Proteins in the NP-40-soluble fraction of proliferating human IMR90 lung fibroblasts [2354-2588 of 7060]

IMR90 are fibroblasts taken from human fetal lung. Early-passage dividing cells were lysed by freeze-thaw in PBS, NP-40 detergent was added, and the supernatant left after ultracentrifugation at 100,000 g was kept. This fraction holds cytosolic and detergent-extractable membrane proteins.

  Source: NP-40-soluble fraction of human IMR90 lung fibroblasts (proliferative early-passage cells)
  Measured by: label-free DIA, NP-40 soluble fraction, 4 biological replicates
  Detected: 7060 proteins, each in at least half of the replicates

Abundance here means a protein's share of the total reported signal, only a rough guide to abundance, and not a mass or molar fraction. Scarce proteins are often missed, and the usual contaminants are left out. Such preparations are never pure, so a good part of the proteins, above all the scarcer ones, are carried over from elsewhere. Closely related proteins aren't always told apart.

Rank,Gene,Protein name,Share (ppm),Seen in,Annotated in
2354,THG1L,Probable tRNA(His) guanylyltransferase,110,4/4,cytoplasm and mitochondrion
2355,TP53I11,Tumor protein p53-inducible protein 11,110,4/4,membrane
2356,CAD,Multifunctional protein CAD,100,4/4,cytoplasm and nucleus
2357,SLC67A1,Solute carrier family 67 member A1,100,4/4,apical cell membrane
2358,PPA2,"Inorganic pyrophosphatase 2, mitochondrial",100,4/4,mitochondrion
2359,RBPJ,Recombining binding protein suppressor of hairless,100,4/4,nucleus and cytoplasm
2360,TXNL4A,Thioredoxin-like protein 4A,100,4/4,nucleus
2361,NCBP1,Nuclear cap-binding protein subunit 1,100,4/4,nucleus and cytoplasm
2362,SFRP1,Secreted frizzled-related protein 1,100,3/4,secreted
2363,PALLD,Palladin,100,4/4,cytoplasm and cytoskeleton
2364,RRAGC,Ras-related GTP-binding protein C,100,4/4,cytoplasm and nucleus
2365,HSPA13,Heat shock 70 kDa protein 13,100,4/4,microsome and endoplasmic reticulum
2366,SCYL1,N-terminal kinase-like protein,100,4/4,cytoplasm and cytoskeleton
2367,DNAJC3,DnaJ homolog subfamily C member 3,100,4/4,endoplasmic reticulum
2368,BTN2A1,Butyrophilin subfamily 2 member A1,100,4/4,membrane
2369,ACAD9,"Complex I assembly factor ACAD9, mitochondrial",100,4/4,mitochondrion
2370,MMUT,"Methylmalonyl-CoA mutase, mitochondrial",100,4/4,mitochondrion and cytoplasm
2371,SGCD,Delta-sarcoglycan,100,4/4,cell membrane and sarcolemma
2372,PAK4,Serine/threonine-protein kinase PAK 4,100,4/4,cytoplasm
2373,PPAT,Amidophosphoribosyltransferase,100,4/4,
2374,SCRN3,Secernin-3,100,4/4,
2375,TPRG1L,Tumor protein p63-regulated gene 1-like protein,100,4/4,cytoplasmic vesicle and secretory vesicle
2376,CPT2,"Carnitine O-palmitoyltransferase 2, mitochondrial",100,4/4,mitochondrion
2377,CTBS,Di-N-acetylchitobiase,100,4/4,lysosome
2378,PDZD11,PDZ domain-containing protein 11,100,4/4,secreted and cytoplasm
2379,NUCB1,Nucleobindin-1,100,4/4,Golgi and cytoplasm
2380,ECM1,Extracellular matrix protein 1,100,4/4,secreted and extracellular space
2381,TFB1M,"Dimethyladenosine transferase 1, mitochondrial",100,4/4,mitochondrion
2382,WFS1,Wolframin,100,4/4,endoplasmic reticulum and cytoplasmic vesicle
2383,ATP6AP2,Renin receptor,100,4/4,endoplasmic reticulum and lysosome
2384,PSMG3,Proteasome assembly chaperone 3,100,4/4,
2385,OGA,Protein O-GlcNAcase,100,4/4,nucleus and cytoplasm
2386,COMMD1,COMM domain-containing protein 1,100,4/4,nucleus and cytoplasm
2387,BLOC1S4,Biogenesis of lysosome-related organelles complex 1 subunit 4,100,4/4,cytoplasm
2388,LARS2,"Leucine--tRNA ligase, mitochondrial",100,4/4,mitochondrion
2389,VRK1,Serine/threonine-protein kinase VRK1,100,4/4,
2390,NME7,Nucleoside diphosphate kinase homolog 7,100,4/4,cytoplasm and cytoskeleton
2391,MOGS,Mannosyl-oligosaccharide glucosidase,100,4/4,endoplasmic reticulum
2392,TOM1,Target of Myb1 membrane trafficking protein,100,4/4,cytoplasm and endosome membrane
2393,CHCHD3,MICOS complex subunit MIC19,100,4/4,mitochondrion and cytoplasm
2394,ARL8A,ADP-ribosylation factor-like protein 8A,100,4/4,late endosome membrane and lysosome
2395,SHMT1,"Serine hydroxymethyltransferase, cytosolic",100,4/4,cytoplasm
2396,RAB31,Ras-related protein Rab-31,100,4/4,Golgi and early endosome
2397,EMG1,Ribosomal RNA small subunit methyltransferase NEP1,100,4/4,nucleus and nucleolus
2398,FHL1,Four and a half LIM domains protein 1,100,4/4,cytoplasm and nucleus
2399,POLE3,DNA polymerase epsilon subunit 3,100,4/4,nucleus
2400,SNF8,Vacuolar-sorting protein SNF8,100,4/4,cytoplasm and endosome membrane
2401,CRYZL1,Quinone oxidoreductase-like protein 1,100,4/4,early endosome
2402,RPL3,Large ribosomal subunit protein uL3,100,4/4,nucleus and nucleolus
2403,NEDD4,E3 ubiquitin-protein ligase NEDD4,100,4/4,cytoplasm and nucleus
2404,TPMT,Thiopurine S-methyltransferase,100,4/4,cytoplasm
2405,SHOC2,Leucine-rich repeat protein SHOC-2,100,4/4,cytoplasm and nucleus
2406,KTN1,Kinectin,100,4/4,endoplasmic reticulum
2407,SMIM7,Small integral membrane protein 7,100,4/4,membrane
2408,RTN2,Reticulon-2,100,4/4,endoplasmic reticulum and sarcoplasmic reticulum membrane
2409,WBP4,WW domain-binding protein 4,100,4/4,nucleus
2410,RPL23A,Large ribosomal subunit protein uL23,100,4/4,cytoplasm and nucleus
2411,NT5C3B,7-methylguanosine phosphate-specific 5'-nucleotidase,100,4/4,cytoplasm
2412,NDUFB6,NADH dehydrogenase [ubiquinone] 1 beta subcomplex subunit 6,100,4/4,mitochondrion
2413,ACBD3,Golgi resident protein GCP60,100,4/4,Golgi and mitochondrion
2414,LNPEP,Leucyl-cystinyl aminopeptidase,100,4/4,cell membrane and secreted
2415,GOPC,Golgi-associated PDZ and coiled-coil motif-containing protein,100,4/4,cytoplasm and Golgi
2416,UBE2A,Ubiquitin-conjugating enzyme E2 A,100,4/4,late endosome and lysosome
2417,PCBD1,Pterin-4-alpha-carbinolamine dehydratase,100,4/4,cytoplasm and nucleus
2418,SEC24A,Protein transport protein Sec24A,100,4/4,cytoplasmic vesicle and copii-coated vesicle membrane
2419,UBE2L6,Ubiquitin/ISG15-conjugating enzyme E2 L6,100,4/4,
2420,CLUH,Clustered mitochondria protein homolog,100,4/4,
2421,PRPF8,Pre-mRNA-processing-splicing factor 8,100,4/4,nucleus
2422,MRPL4,Large ribosomal subunit protein uL4m,100,4/4,mitochondrion
2423,SRSF10,Serine/arginine-rich splicing factor 10,100,4/4,nucleus and cytoplasm
2424,NDFIP2,NEDD4 family-interacting protein 2,100,4/4,endosome membrane and Golgi
2425,CCDC47,PAT complex subunit CCDC47,100,4/4,endoplasmic reticulum and rough endoplasmic reticulum membrane
2426,PPP3CC,Serine/threonine-protein phosphatase 2B catalytic subunit gamma isoform,100,4/4,mitochondrion
2427,HP1BP3,Heterochromatin protein 1-binding protein 3,100,4/4,nucleus and chromosome
2428,ACTR1B,Beta-centractin,100,4/4,cytoplasm and cytoskeleton
2429,FXR2,RNA-binding protein FXR2,100,4/4,cytoplasm and cytoplasmic ribonucleoprotein granule
2430,UBA3,NEDD8-activating enzyme E1 catalytic subunit,100,4/4,
2431,BST1,ADP-ribosyl cyclase/cyclic ADP-ribose hydrolase 2,100,4/4,cell membrane
2432,NFKB2,Nuclear factor NF-kappa-B p100 subunit,100,4/4,nucleus and cytoplasm
2433,PPIH,Peptidyl-prolyl cis-trans isomerase H,100,4/4,nucleus and cytoplasm
2434,ARL15,ADP-ribosylation factor-like protein 15,100,4/4,
2435,SEC63,Translocation protein SEC63 homolog,100,4/4,endoplasmic reticulum
2436,AIMP1,Aminoacyl tRNA synthase complex-interacting multifunctional protein 1,100,4/4,nucleus and cytoplasm
2437,PHPT1,14 kDa phosphohistidine phosphatase,100,4/4,cytoplasm
2438,RTN4,Reticulon-4,100,4/4,endoplasmic reticulum and cell membrane
2439,QTRT1,Queuine tRNA-ribosyltransferase catalytic subunit 1,100,4/4,cytoplasm and mitochondrion
2440,C6orf120,UPF0669 protein C6orf120,99,4/4,secreted
2441,ATG12,Ubiquitin-like protein ATG12,99,4/4,cytoplasm and preautophagosomal structure membrane
2442,PPP1R18,Phostensin,99,4/4,cytoplasm and cytoskeleton
2443,EMC4,ER membrane protein complex subunit 4,99,4/4,endoplasmic reticulum
2444,RHOG,Rho-related GTP-binding protein RhoG,99,4/4,cell membrane
2445,ATP8B1,Phospholipid-transporting ATPase IC,99,4/4,cell membrane and apical cell membrane
2446,ARFGAP3,ADP-ribosylation factor GTPase-activating protein 3,99,4/4,cytoplasm and Golgi
2447,CEBPZOS,Protein CEBPZOS,99,4/4,mitochondrion
2448,THTPA,Thiamine-triphosphatase,99,4/4,cytoplasm
2449,VPS37C,Vacuolar protein sorting-associated protein 37C,99,4/4,late endosome membrane
2450,LMO7,LIM domain only protein 7,99,4/4,
2451,LRRC47,Leucine-rich repeat-containing protein 47,99,4/4,
2452,TRHDE,Thyrotropin-releasing hormone-degrading ectoenzyme,99,4/4,membrane
2453,TNPO3,Transportin-3,99,4/4,nucleus and cytoplasm
2454,NELFB,Negative elongation factor B,99,4/4,nucleus
2455,PSMB9,Proteasome subunit beta type-9,99,4/4,cytoplasm and nucleus
2456,HSPA12A,Heat shock 70 kDa protein 12A,99,4/4,cytoplasm and nucleus
2457,TMEM59,Transmembrane protein 59,99,4/4,late endosome membrane and lysosome
2458,SPC24,Kinetochore protein Spc24,99,4/4,nucleus and chromosome
2459,EVA1B,Protein eva-1 homolog B,99,4/4,membrane
2460,HUWE1,E3 ubiquitin-protein ligase HUWE1,99,4/4,cytoplasm and nucleus
2461,ERAP2,Endoplasmic reticulum aminopeptidase 2,99,4/4,endoplasmic reticulum
2462,IFI35,Interferon-induced 35 kDa protein,98,4/4,cytoplasm and nucleus
2463,FBN1,Fibrillin-1,98,4/4,secreted and extracellular space
2464,LYRM2,LYR motif-containing protein 2,98,4/4,mitochondrion
2465,NUDCD3,NudC domain-containing protein 3,98,4/4,
2466,DNMT1,DNA (cytosine-5)-methyltransferase 1,98,4/4,nucleus
2467,RABGEF1,Rab5 GDP/GTP exchange factor,98,4/4,
2468,GOLPH3L,Golgi phosphoprotein 3-like,98,4/4,Golgi
2469,STX8,Syntaxin-8,98,4/4,membrane
2470,APOO,MICOS complex subunit MIC26,98,4/4,mitochondrion and secreted
2471,EIF2S2,Eukaryotic translation initiation factor 2 subunit 2,98,4/4,cytoplasm and cytosol
2472,C1orf122,Uncharacterized protein C1orf122,98,4/4,
2473,RPS27,Small ribosomal subunit protein eS27,98,4/4,cytoplasm and nucleus
2474,NUCB2,Nucleobindin-2,98,4/4,Golgi and membrane
2475,KRT18,"Keratin, type I cytoskeletal 18",98,4/4,nucleus and cytoplasm
2476,DGUOK,"Deoxyguanosine kinase, mitochondrial",98,4/4,mitochondrion
2477,ISYNA1,Inositol-3-phosphate synthase 1,98,4/4,cytoplasm
2478,CUL2,Cullin-2,98,4/4,nucleus
2479,HMBS,Porphobilinogen deaminase,98,4/4,cytoplasm and cytosol
2480,CARS2,"Probable cysteine--tRNA ligase, mitochondrial",97,4/4,mitochondrion
2481,DPY19L1,Dpy-19 like C-mannosyltransferase 1,97,4/4,
2482,CXorf38,Uncharacterized protein CXorf38,97,4/4,
2483,SLC7A6,Y+L amino acid transporter 2,97,4/4,cell membrane
2484,PRKDC,DNA-dependent protein kinase catalytic subunit,97,4/4,nucleus and nucleolus
2485,CDV3,Protein CDV3 homolog,97,4/4,cytoplasm
2486,SGTB,Small glutamine-rich tetratricopeptide repeat-containing protein beta,97,4/4,
2487,CLMP,CXADR-like membrane protein,97,4/4,cell junction and tight junction
2488,MRPL41,Large ribosomal subunit protein mL41,97,4/4,mitochondrion
2489,CANT1,Soluble calcium-activated nucleotidase 1,97,4/4,endoplasmic reticulum and Golgi
2490,GNL1,Guanine nucleotide-binding protein-like 1,97,4/4,
2491,MAPK9,Mitogen-activated protein kinase 9,97,4/4,cytoplasm and nucleus
2492,DIAPH1,Protein diaphanous homolog 1,97,4/4,cell membrane and cell projection
2493,GSK3B,Glycogen synthase kinase-3 beta,97,4/4,cytoplasm and nucleus
2494,CHMP4B,Charged multivesicular body protein 4b,97,4/4,cytoplasm and cytosol
2495,BRMS1,Breast cancer metastasis-suppressor 1,97,4/4,nucleus and cytoplasm
2496,MINDY3,Ubiquitin carboxyl-terminal hydrolase MINDY-3,96,4/4,nucleus
2497,GATD1,Glutamine amidotransferase-like class 1 domain-containing protein 1,96,4/4,secreted and early endosome
2498,TJP1,Tight junction protein 1,96,4/4,cell membrane and cell junction
2499,DLGAP4,Disks large-associated protein 4,96,4/4,membrane
2500,STARD5,StAR-related lipid transfer protein 5,96,4/4,
2501,HYPK,Huntingtin-interacting protein K,96,4/4,nucleus and cytoplasm
2502,TEAD3,Transcriptional enhancer factor TEF-5,96,4/4,nucleus
2503,PDE12,"2',5'-phosphodiesterase 12",96,4/4,mitochondrion
2504,NUDT9,"ADP-ribose pyrophosphatase, mitochondrial",96,4/4,mitochondrion
2505,FBLN5,Fibulin-5,96,4/4,secreted and extracellular space
2506,LYPLAL1,Lysophospholipase-like protein 1,96,4/4,cytoplasm and cytosol
2507,RPL4,Large ribosomal subunit protein uL4,96,4/4,cytoplasm
2508,LMBRD1,Lysosomal cobalamin transport escort protein LMBD1,96,4/4,endoplasmic reticulum and lysosome
2509,LARS1,"Leucine--tRNA ligase, cytoplasmic",96,4/4,cytoplasm
2510,CARD16,Caspase recruitment domain-containing protein 16,96,3/4,
2511,AVEN,Cell death regulator Aven,96,4/4,endomembrane system
2512,PDE5A,"cGMP-specific 3',5'-cyclic phosphodiesterase",96,4/4,
2513,ASF1A,Histone chaperone ASF1A,96,4/4,nucleus and chromosome
2514,SET,Protein SET,96,4/4,cytoplasm and cytosol
2515,MAGED2,Melanoma-associated antigen D2,96,4/4,
2516,RIMOC1,RAB7A-interacting MON1-CCZ1 complex subunit 1,96,4/4,cytoplasm and cytosol
2517,VPS26C,Vacuolar protein sorting-associated protein 26C,96,4/4,endosome
2518,CDC42EP3,Cdc42 effector protein 3,96,4/4,endomembrane system and cytoplasm
2519,STX3,Syntaxin-3,95,4/4,apical cell membrane and nucleus
2520,TOMM34,Mitochondrial import receptor subunit TOM34,95,4/4,cytoplasm and mitochondrion
2521,SP100,Nuclear autoantigen Sp-100,95,4/4,nucleus and pml body
2522,SMC4,Structural maintenance of chromosomes protein 4,95,4/4,nucleus and cytoplasm
2523,NELFCD,Negative elongation factor C/D,95,4/4,nucleus
2524,RAB4B,Ras-related protein Rab-4B,95,4/4,cell membrane and early endosome membrane
2525,GABPA,GA-binding protein alpha chain,95,4/4,nucleus
2526,EMC1,ER membrane protein complex subunit 1,95,4/4,endoplasmic reticulum
2527,CKS2,Cyclin-dependent kinases regulatory subunit 2,95,4/4,
2528,PANX1,Pannexin-1,95,4/4,cell membrane and endoplasmic reticulum
2529,BPHL,Serine hydrolase BPHL,95,4/4,mitochondrion
2530,MSH2,DNA mismatch repair protein Msh2,95,4/4,nucleus and chromosome
2531,SYNC,Syncoilin,95,4/4,cytoplasm and perinuclear region
2532,NDOR1,NADPH-dependent diflavin oxidoreductase 1,95,4/4,cytoplasm and perinuclear region
2533,DCBLD2,"Discoidin, CUB and LCCL domain-containing protein 2",95,4/4,membrane
2534,DNAJC7,DnaJ homolog subfamily C member 7,95,4/4,cytoplasm and nucleus
2535,YTHDF3,YTH domain-containing family protein 3,95,4/4,cytoplasm and cytosol
2536,GLRX5,"Glutaredoxin-related protein 5, mitochondrial",95,4/4,mitochondrion
2537,ADSL,Adenylosuccinate lyase,95,4/4,
2538,DARS2,"Aspartate--tRNA ligase, mitochondrial",95,4/4,mitochondrion
2539,FAM162A,Protein FAM162A,95,4/4,mitochondrion
2540,TFPI,Tissue factor pathway inhibitor,94,4/4,secreted and microsome membrane
2541,CDS2,Phosphatidate cytidylyltransferase 2,94,4/4,endoplasmic reticulum
2542,RAB3GAP2,Rab3 GTPase-activating protein non-catalytic subunit,94,4/4,cytoplasm and endoplasmic reticulum
2543,PWP1,Periodic tryptophan protein 1 homolog,94,4/4,nucleus and nucleolus
2544,RPL37A,Large ribosomal subunit protein eL43,94,4/4,cytoplasm
2545,TBCD,Tubulin-specific chaperone D,94,4/4,cell junction and tight junction
2546,SPPL2A,Signal peptide peptidase-like 2A,94,4/4,late endosome membrane and lysosome
2547,SPAG9,C-Jun-amino-terminal kinase-interacting protein 4,94,4/4,cytoplasm and perinuclear region
2548,SEL1L,Protein sel-1 homolog 1,94,4/4,endoplasmic reticulum
2549,POGLUT2,Protein O-glucosyltransferase 2,94,4/4,endoplasmic reticulum
2550,NEGR1,Neuronal growth regulator 1,94,4/4,cell membrane
2551,MRPL54,Large ribosomal subunit protein mL54,94,4/4,mitochondrion
2552,ISCA2,"Iron-sulfur cluster assembly 2 homolog, mitochondrial",94,4/4,mitochondrion
2553,ADGRA1,Adhesion G protein-coupled receptor A1,94,2/4,membrane
2554,NFS1,Cysteine desulfurase,94,4/4,mitochondrion and cytoplasm
2555,TSC22D4,TSC22 domain family protein 4,94,4/4,nucleus and cytoplasm
2556,ENPP1,Ectonucleotide pyrophosphatase/phosphodiesterase family member 1,93,4/4,cell membrane and basolateral cell membrane
2557,P3H2,Prolyl 3-hydroxylase 2,93,4/4,endoplasmic reticulum and sarcoplasmic reticulum
2558,CLCN7,H(+)/Cl(-) exchange transporter 7,93,4/4,lysosome
2559,APOE,Apolipoprotein E,93,4/4,secreted and extracellular space
2560,IMPDH1,Inosine-5'-monophosphate dehydrogenase 1,93,4/4,cytoplasm and nucleus
2561,RCC1,Regulator of chromosome condensation,93,4/4,nucleus and chromosome
2562,IPO4,Importin-4,93,4/4,cytoplasm and nucleus
2563,DIRAS1,GTP-binding protein Di-Ras1,93,4/4,cell membrane
2564,MEST,Mesoderm-specific transcript homolog protein,93,4/4,endoplasmic reticulum
2565,SPR,Sepiapterin reductase,93,4/4,cytoplasm
2566,UCK2,Uridine-cytidine kinase 2,93,4/4,
2567,CDH11,Cadherin-11,93,4/4,cell membrane
2568,ZDHHC13,Palmitoyltransferase ZDHHC13,93,4/4,Golgi and cytoplasmic vesicle membrane
2569,PGAP6,Post-GPI attachment to proteins factor 6,93,4/4,cell membrane and lysosome
2570,SARS2,"Serine--tRNA ligase, mitochondrial",93,4/4,mitochondrion
2571,STK24,Serine/threonine-protein kinase 24,93,4/4,cytoplasm and nucleus
2572,AKT1S1,Proline-rich AKT1 substrate 1,93,4/4,cytoplasm and cytosol
2573,ITM2C,Integral membrane protein 2C,93,4/4,lysosome and cell membrane
2574,PDAP1,28 kDa heat- and acid-stable phosphoprotein,93,4/4,
2575,GOLGA3,Golgin subfamily A member 3,93,4/4,cytoplasm and Golgi
2576,STUB1,E3 ubiquitin-protein ligase CHIP,93,4/4,cytoplasm and nucleus
2577,MOXD1,DBH-like monooxygenase protein 1,92,4/4,endoplasmic reticulum
2578,SLC5A3,Sodium/myo-inositol cotransporter,92,4/4,apical cell membrane and basolateral cell membrane
2579,SFT2D2,Vesicle transport protein SFT2B,92,4/4,membrane
2580,STAM2,Signal transducing adapter molecule 2,92,4/4,cytoplasm and early endosome membrane
2581,AKT3,RAC-gamma serine/threonine-protein kinase,92,4/4,nucleus and cytoplasm
2582,TRMT6,tRNA (adenine(58)-N(1))-methyltransferase non-catalytic subunit TRM6,92,4/4,nucleus
2583,MFSD10,Major facilitator superfamily domain-containing protein 10,92,4/4,nucleus and cell membrane
2584,S1PR2,Sphingosine 1-phosphate receptor 2,92,4/4,cell membrane
2585,RPL27A,Large ribosomal subunit protein uL15,92,4/4,cytoplasm
2586,PERP,p53 apoptosis effector related to PMP-22,92,2/4,cell junction and desmosome
2587,RPP40,Ribonuclease P protein subunit p40,92,4/4,nucleus and nucleolus
2588,PITHD1,PITH domain-containing protein 1,92,4/4,cytoplasm